Title: MGAL_10B014335 – Transaldolase in Mytilus galloprovincialis [A0A8B6FQW6]

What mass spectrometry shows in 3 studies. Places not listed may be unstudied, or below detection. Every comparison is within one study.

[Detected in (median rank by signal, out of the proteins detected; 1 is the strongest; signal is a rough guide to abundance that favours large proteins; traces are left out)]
• gill: rank 170 of 3600 (1 study)
• hemocytes: rank 180 of 1100 (1 study)
• oocytes: rank 930 of 2700 (1 study)